# Testis-expressed protein 22 (Tex22), Mus musculus

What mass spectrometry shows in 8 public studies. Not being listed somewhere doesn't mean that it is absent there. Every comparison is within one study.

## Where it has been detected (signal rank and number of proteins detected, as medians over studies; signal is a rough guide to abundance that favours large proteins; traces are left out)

• round spermatids: rank 1300 of 6100 (2 studies, 930 to 1600)
• testis: rank 2200 of 4400 (5 studies, 1500 to 3200)

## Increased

• early diplotene vs late pachytene spermatocytes, in sorted male germ cells from mouse testis: 3-fold (n=3)

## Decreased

• human aromatase overexpression (AROM+) vs wild type, in testis of 11-month-old male mice: 2.4-fold (n=3)
• NHWD870 (4 mg/kg, 3 weeks) vs untreated, in testis of six-week-old male C57 mice: 1.3-fold (n=3)